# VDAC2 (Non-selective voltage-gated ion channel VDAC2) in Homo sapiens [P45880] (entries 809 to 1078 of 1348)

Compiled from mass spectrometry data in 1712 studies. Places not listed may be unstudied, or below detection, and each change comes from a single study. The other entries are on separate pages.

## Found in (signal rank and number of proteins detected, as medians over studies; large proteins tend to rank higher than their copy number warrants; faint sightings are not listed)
• iPSC-derived neural stem cells  #410 of 1500 (1 study)
• epithelial cells  #560 of 2900 (1 study)
• sural nerve  #330 of 920 (1 study)
• renal proximal tubular epithelial cells  #940 of 7500 (1 study)
• subplate  #310 of 830 (1 study)
• HLE-B3 cells  #740 of 4600 (1 study)
• NCI-H292 cells  #490 of 2000 (1 study)
• umbilical artery  #240 of 500 (1 study)
• H1792 cells  #590 of 2900 (1 study)
• stratum corneum  #650 of 3500 (1 study)
• HFF-1 cells (Homo sapiens with Monkeypox virus)  #610 of 3000 (1 study)
• medulla oblongata  #600 of 2900 (1 study)
• blood  #650 of 3400 (1 study)
• HMEC-1 cells  #650 of 3300 (1 study)
• dental pulp stem cells  #740 of 4400 (1 study)
• trigeminal ganglion  #540 of 2300 (1 study)
• thrombus  #480 of 1800 (2 studies, 230 to 720)
• striatum  #330 of 840 (1 study)
• intracranial artery  #240 of 420 (1 study)
• gastric tumor tissue  #440 of 1500 (1 study)
• low-density neutrophils  #660 of 3200 (1 study)
• SW480 and SW620 cells  #700 of 3700 (1 study)
• lateral ganglionic eminence  #320 of 770 (1 study)
• renal proximal tubular epithelial cells (Homo sapiens with BK polyomavirus)  #1000 of 7500 (1 study)
• feces (microbial community with Homo sapiens)  #660 of 3000 (1 study)
• neural retina  #340 of 810 (1 study)
• urothelial tumoroids  #740 of 3800 (1 study)
• placental villi  #680 of 3200 (1 study)
• tonsil  #720 of 3600 (2 studies, 440 to 1000)
• pancreatic stroma  #540 of 2000 (1 study)
• urothelial tumor cells  #740 of 3700 (1 study)
• OCI cells  #650 of 2900 (1 study)
• pelvis bone marrow  #910 of 5500 (1 study)
• hematopoietic stem cells  #720 of 3500 (1 study)
• melanoma tumor  #640 of 2700 (1 study)
• abdominal aorta  #300 of 600 (1 study)
• SCC61 cells  #720 of 3300 (1 study)
• fibroblasts (Homo sapiens with Murine respirovirus)  #1100 of 7300 (1 study)
• cartilage  #310 of 620 (1 study)
• internal thoracic artery endothelial cells  #690 of 3000 (1 study)
• OSU-CLL cells  #370 of 840 (1 study)
• BT-549 cells  #980 of 5900 (4 studies, 540 to 2400)
• B cells  #690 of 2900 (3 studies, 160 to 830)
• JSQ-3 cells  #740 of 3300 (1 study)
• vertebral bone marrow  #360 of 760 (1 study)
• B-ALL cells  #560 of 1800 (1 study)
• circulating osteoprogenitor cells  #710 of 2900 (1 study)
• tear fluid  #750 of 3100 (3 studies, 730 to 1000)
• placenta  #530 of 1600 (3 studies, 270 to 740)
• peripheral nerve  #280 of 450 (1 study)
• feces  #330 of 610 (1 study)
• arterial media  #350 of 670 (1 study)
• choroid plexus organoids  #1100 of 6300 (1 study)
• 1BR3-hTERT cells  #1200 of 7400 (1 study)
• seminal vesicle  #580 of 1800 (1 study)
• mural thrombus  #580 of 1700 (1 study)
• SQ20B cells  #790 of 3200 (1 study)
• blood neutrophils  #820 of 3500 (10 studies, middle half 600 to 1200)
• neutrophils  #750 of 2900 (5 studies, 560 to 930)
• cerebral arteries  #290 of 430 (1 study)
• H9 embryonic stem cells  #970 of 4600 (1 study)
• medial ganglionic eminence  #400 of 760 (1 study)
• dorsal subventricular zone  #400 of 770 (1 study)
• ileal surface epithelium  #480 of 1100 (1 study)
• BT-474 cells  #1100 of 5800 (4 studies, 100 to 4100)
• dermis  #710 of 2300 (3 studies, 570 to 1300)
• podocytes  #780 of 2700 (2 studies, 260 to 1300)
• cerebellar white matter  #450 of 890 (1 study)
• embryoid bodies  #1300 of 7200 (1 study)
• bone marrow stromal stem cells  #960 of 3700 (1 study)
• bile  #710 of 2000 (2 studies, 680 to 740)
• gastric tumor tissue immune cells  #640 of 1600 (1 study)
• NCM460 cells  #590 of 1300 (1 study)
• gastric tumor stroma  #630 of 1500 (1 study)
• 3D intestinal model (Homo sapiens with Entamoeba histolytica)  #580 of 1200 (1 study)
• cervical squamous cell carcinoma cells  #1300 of 6300 (1 study)
• HFF cells infected with parasites (Toxoplasma gondii with Homo sapiens)  #1100 of 4000 (1 study)
• mammary xenograft tumor (Homo sapiens with Mus musculus)  #1600 of 8100 (1 study)
• inner limiting membrane  #450 of 670 (1 study)
• ACH-3P cells  #890 of 2600 (1 study)
• bone marrow-derived mesenchymal stromal cells  #450 of 650 (1 study)
• 3D intestinal model  #580 of 1100 (1 study)
• duodenum  #650 of 1300 (2 studies, 500 to 800)
• intestine  #890 of 2400 (2 studies, 880 to 890)
• skull bone marrow  #1200 of 4300 (1 study)
• leukocytes  #550 of 880 (1 study)
• urine  #870 of 2100 (6 studies, 470 to 1600)
• dental plaque (microbial community with Homo sapiens)  #1000 of 2500 (1 study)
• CHME3 cells  #1300 of 3800 (1 study)
• CHP-212 cells  #950 of 1900 (1 study)
• SiHa cells  #880 of 1400 (1 study)
• SaOS-2 cells  #1700 of 5400 (2 studies, 1200 to 2300)
• ocular surface  #960 of 1600 (1 study)
• lymph node perfusate  #980 of 1500 (1 study)
• glioblastoma tumor  #1500 of 3100 (1 study)
• monocyte-derived mature dendritic cells (Homo sapiens with Human alphaherpesvirus 1)  #1700 of 3900 (1 study)
• uterine fluid  #1400 of 2400 (1 study)
• monocyte-derived mature dendritic cells (Homo sapiens with Human alphaherpesvirus 2)  #1700 of 3900 (1 study)
• spleen  #1800 of 3200 (1 study)
• mature monocyte-derived dendritic cells (Homo sapiens with human herpesvirus 2)  #2000 of 3800 (1 study)
• monocyte-derived mature dendritic cells  #2200 of 3900 (1 study)
• mature monocyte-derived dendritic cells (Homo sapiens with human herpesvirus 1)  #2500 of 3800 (1 study)
• lymphoma cell lines  #4100 of 9100 (1 study)

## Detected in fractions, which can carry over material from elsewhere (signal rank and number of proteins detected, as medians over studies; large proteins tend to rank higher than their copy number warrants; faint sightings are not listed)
• K562 cells, SMA-resistant membranes  #3 of 710 (1 study)
• substantia nigra, synaptosomes  #4 of 1100 (1 study)
• SHEP21N cells, membranes  #9 of 3200 (1 study)
• K562 cells, mitochondria  #10 of 3100 (1 study)
• induced pluripotent stem cells, mitochondria-enriched membranes  #11 of 3300 (1 study)
• U2OS cells, mitochondrial membranes  #12 of 3600 (1 study)
• K562 cells, mitochondria insoluble fraction  #12 of 2700 (1 study)
• SH-SY5Y cells, mitochondria  #13 of 3000 (1 study)
• U2OS cells, mitochondria-enriched membranes  #17 of 3900 (1 study)
• HL-60 cells, SMA-resistant membranes  #11 of 1400 (1 study)
• lung adenocarcinoma cell lines, membranes  #14 of 2200 (1 study)
• Kelly cells, plasma membrane  #20 of 3400 (1 study)
• glioblastoma cells, mitochondria-associated membranes  #30 of 7500 (1 study)
• SK-N-BE(2)-C cells, plasma membrane  #26 of 4900 (1 study)
• brain, sarkosyl-insoluble fraction  #19 of 2500 (1 study)
• HEK293T cells, mitochondria  #23 of 2800 (3 studies, 4 to 24)
• HCT116 cells, mitochondria  #19 of 1900 (2 studies, 5 to 33)
• skin, amyloid fibril extract  #19 of 1900 (1 study)
• U2OS cells, mitochondria  #21 of 2100 (1 study)
• T47D cells, mitochondria  #22 of 2100 (1 study)
• kidney tubulointerstitium, cellular fraction  #22 of 2000 (1 study)
• retina, RIPA buffer extract  #35 of 4600 (1 study)
• SK-N-AS cells, plasma membrane  #35 of 4400 (1 study)
• angular gyrus, Sarkosyl-soluble fraction  #34 of 4000 (1 study)
• MCF-12F cells, mitochondria  #26 of 2100 (1 study)
• umbilical vein endothelial cells, mitochondria  #32 of 2900 (1 study)
• trophectoderm stem cells, nanovesicles  #29 of 2100 (1 study)
• fetal cortex cerebroids, insoluble extracellular matrix fraction  #35 of 2500 (1 study)
• NGP cells, plasma membrane  #52 of 5500 (1 study)
• HEK293T cells, lysosomes  #38 of 2700 (1 study)
• glomerulus, cellular fraction  #35 of 2300 (1 study)
• middle frontal gyrus, membranes  #31 of 1700 (1 study)
• HEK293F cells, microsomes  #45 of 3500 (1 study)
• SK-BR-3 cells, membranes  #39 of 2500 (1 study)
• NALM-6 cells, SMA-resistant membranes  #19 of 580 (1 study)
• Caco-2 cells, membranes  #41 of 2600 (1 study)
• rhabdomyosarcoma cells, membranes  #55 of 4500 (1 study)
• spinal cord, synaptoneurosomes  #63 of 5500 (1 study)
• IMR-5 cells, plasma membrane  #58 of 4500 (1 study)
• MDA-MB-231 cells, membranes  #59 of 4300 (1 study)
• lung, insoluble fraction  #34 of 1400 (1 study)
• fibroblasts, mitochondria-enriched membranes  #51 of 3100 (1 study)
• NCCIT cells, membranes  #55 of 3400 (1 study)
• angular gyrus, sarkosyl-insoluble fraction  #85 of 7500 (1 study)
• MDA-MB-231 cells, mitochondria  #45 of 2100 (1 study)
• HEK293 cells, mitochondria  #53 of 2900 (7 studies, 30 to 380)
• SH-SY5Y cells, extracellular neuromelanin-like granules  #43 of 1900 (1 study)
• 16HBE14o- cells, microvesicles  #62 of 3800 (1 study)
• K562 cells, mitochondria soluble fraction  #47 of 2200 (1 study)
• HEK293T cells, gel filtration complex fractions  #40 of 1500 (1 study)
• MRC-5 cells, membranes  #55 of 2800 (1 study)
• substantia nigra, neuromelanin granules  #44 of 1800 (1 study)
• P493-6 cells, membranes  #57 of 2700 (1 study)
• pancreatic cancer cell lines, nucleus  #59 of 2800 (1 study)
• engineered vascular tissue, soluble extract  #100 of 8100 (1 study)
• foreskin fibroblasts, nucleus  #78 of 4500 (1 study)
• engineered vascular tissue, ECM-enriched extract (guanidine)  #100 of 7800 (1 study)
• IMR-90 cells, insoluble fraction  #100 of 7300 (1 study)
• cerebral cortex, insoluble fraction  #42 of 1200 (1 study)
• A549 cells, nucleus  #49 of 1500 (1 study)
• Jurkat cells, SMA-resistant membranes  #49 of 1500 (1 study)
• HAP1 cells, mitochondria  #67 of 2700 (1 study)
• activated naive B cells, membranes  #22 of 290 (1 study)
• dermal fibroblasts, extracellular matrix  #49 of 1400 (1 study)
• HEK293F cells, nucleus  #94 of 5100 (1 study)
• myeloma plasma cells, cell surface  #62 of 2000 (1 study)
• kidney organoids, extracellular matrix  #82 of 3500 (1 study)
• SH-SY5Y cells, plasma membrane  #94 of 4600 (1 study)
• fetal cortex cerebroids, soluble ECM fraction  #74 of 2800 (1 study)
• HCT116 cells, membranes  #78 of 3100 (2 studies, 71 to 85)
• MCF7 cells, membrane and organelle fraction  #61 of 1800 (1 study)
• cerebral cortex, synaptoneurosomes  #110 of 5400 (1 study)
• LAPC-4 cells, extracellular vesicles  #110 of 5600 (1 study)
• PC-3 cells, extracellular vesicles  #92 of 3600 (1 study)
• IMR-90 cells, lysosomes  #57 of 1300 (1 study)
• PC-3 cells, membranes  #110 of 4600 (1 study)
• KG-1a cells, SMA-resistant membranes  #84 of 2700 (1 study)
• myoblasts, membranes  #91 of 3000 (1 study)
• lung fibroblasts, extracellular matrix  #49 of 850 (1 study)
• DOK cells, migrasomes  #83 of 2300 (1 study)
• adipocytes, mitochondria  #79 of 2000 (1 study)
• iPSC-derived cardiac fibroblast matrix, decellularized extracellular matrix  #130 of 5700 (1 study)
• MDA-MB-231 cells, cell surface  #38 of 450 (1 study)
• A549 cells, late endosomes (Homo sapiens with Influenza A virus)  #160 of 7200 (1 study)
• cerebral cortex, microvessels  #150 of 6100 (1 study)
• ARPE-19 cells, late endosomes  #96 of 2400 (1 study)
• kidney organoids, cellular fraction  #130 of 4100 (1 study)
• BV-173 cells, cell surface  #100 of 2500 (1 study)
• T128 cells, cell surface  #110 of 2800 (1 study)
• H1299 cells, nuclear inclusions  #120 of 3300 (1 study)
• Jurkat cells, nucleus  #92 of 1900 (1 study)
• myeloma cell lines, cell surface  #62 of 850 (1 study)
• N/TERT keratinocytes, cell surface  #110 of 2800 (1 study)
• brain white matter, myelin  #140 of 4600 (1 study)
• NLF cells, plasma membrane  #150 of 4300 (1 study)
• fibroblasts, mitochondria  #110 of 2300 (1 study)
• PNT2 cells, membranes  #120 of 3000 (1 study)
• umbilical vein endothelial cells, mitochondria (Homo sapiens with Acinetobacter baumannii)  #110 of 2600 (1 study)
• RPE-1 cells, cell-derived extracellular matrix  #79 of 1200 (1 study)
• RS4;11 cells, cell surface  #120 of 2600 (1 study)
• THP-1 macrophages, culture medium  #48 of 430 (1 study)
• skeletal muscle, mitochondria-enriched fraction  #78 of 1100 (1 study)
• MIA PaCa-2 cells, membranes  #120 of 2300 (1 study)
• substantia nigra pars compacta, neuromelanin granules  #83 of 1200 (1 study)
• HIPEC cells, extracellular vesicles  #120 of 2200 (1 study)
• SH-SY5Y cells, cell surface  #120 of 2300 (1 study)
• RPMI 8226 cells, cell surface  #130 of 2900 (2 studies, 130 to 140)
• metastatic melanoma tissue, extracellular vesicles  #200 of 6000 (1 study)
• HEK293 cells, polysome fractions 9-10  #140 of 2900 (1 study)
• HEK293T cells, mitoribosomes  #62 of 580 (1 study)
• adipocytes, extracellular vesicles  #80 of 920 (1 study)
• HEK293 cells, soluble fraction  #170 of 4300 (1 study)
• pancreatic cancer cell lines, cell surface  #160 of 3600 (1 study)
• U2OS cells, nucleus  #130 of 2300 (2 studies, 45 to 210)
• melanoma cells, 80S monosomes  #44 of 250 (1 study)
• spinal cord, insoluble fraction  #74 of 690 (1 study)
• HEK293 cells, chromatin  #190 of 4500 (1 study)
• neuroblastoma xenograft, plasma membrane  #190 of 4300 (1 study)
• HUVEC, extracellular matrix deposit  #120 of 1700 (1 study)
• vascular smooth muscle cells, extracellular vesicles  #180 of 3900 (1 study)
• glomerulus, extracellular matrix-enriched fraction  #96 of 1100 (1 study)
• breast, extracellular matrix  #69 of 540 (1 study)
• L363 cells, cell surface  #160 of 3000 (1 study)
• bronchial epithelial cells, mucus  #190 of 4000 (1 study)
• HEK293T cells, FUS droplets  #150 of 2400 (1 study)
• hippocampus, extracellular matrix  #70 of 500 (1 study)
• HEK293 cells, exported nanoparticle-condensate complexes  #160 of 2500 (1 study)
• TOM-1 cells, cell surface  #150 of 2300 (1 study)
• K562 cells, lysosomes  #200 of 3700 (1 study)
• fibroblasts, organelles (Homo sapiens with Murine respirovirus)  #270 of 6700 (1 study)
• SUP-B15 cells, cell surface  #160 of 2300 (1 study)
• AMO-1 cells, cell surface  #170 of 2600 (3 studies, 110 to 220)
• U2OS cells, microtubule-enriched residue  #180 of 2800 (1 study)
• placenta, extracellular matrix  #110 of 1100 (1 study)
• cerebellum, extracellular matrix  #67 of 390 (1 study)
• U2OS cells, chromatin  #200 of 3600 (2 studies, 30 to 380)
• fibroblasts, organelles  #280 of 6700 (1 study)
• retinal pigment epithelium, mitochondria-enriched fraction  #230 of 4100 (1 study)
• C-33 A cells, cytoplasm  #170 of 2300 (1 study)
• BEAS-2B cells, cytoplasm  #230 of 3800 (1 study)
• parietal cortex, extracellular matrix  #89 of 590 (1 study)
• brain tumor, extracellular matrix  #68 of 340 (1 study)
• MCF7 cells, nucleus  #120 of 980 (1 study)
• kidney tubulointerstitium, extracellular matrix-enriched fraction  #150 of 1500 (1 study)
• vascular smooth muscle cells, extracellular matrix  #82 of 480 (1 study)
• B-ALL cell lines, cell surface  #100 of 750 (1 study)
• HCT116 cells, nucleus  #210 of 3100 (4 studies, 120 to 280)
• HT-1197 cells, amyloid fraction  #150 of 1500 (1 study)
• lung scaffold, decellularized extracellular matrix  #84 of 480 (1 study)
• cancer-associated myofibroblasts, culture medium  #120 of 1000 (1 study)
• KBM-7 cells, chromatin  #220 of 3200 (1 study)
• HD-MB03 cells, nucleus  #180 of 2200 (1 study)
• cerebral cortex, sarkosyl-insoluble fraction  #170 of 1800 (1 study)
• 16HBE14o- cells, microvesicles (Homo sapiens with Mycobacteroides abscessus)  #270 of 4500 (1 study)
• EBV B lymphoblastoid cells, cell surface  #210 of 2700 (1 study)
• white matter, extracellular vesicles  #240 of 3500 (1 study)
• melanoma cells, 40S ribosomal subunits  #89 of 460 (1 study)
• MM.1S cells, cell surface  #230 of 2900 (1 study)
• virions (Zaire ebolavirus with Homo sapiens)  #250 of 3300 (1 study)
• pancreatic cancer cell lines, culture medium  #180 of 1800 (1 study)
• BLaER1 cells, chromatin  #310 of 4800 (1 study)
• trophectoderm stem cells, cell surface  #140 of 1000 (1 study)
• virions (Human betaherpesvirus 5 with Homo sapiens)  #220 of 2300 (2 studies, 200 to 240)
• foreskin fibroblasts, cytoplasm  #360 of 5900 (1 study)
• KE-37 cells, centrosomes  #260 of 3000 (1 study)
• apoptotic bodies, extracellular vesicles  #220 of 2200 (1 study)
• RPE1 cells, DNA-protein cross-links  #220 of 2200 (1 study)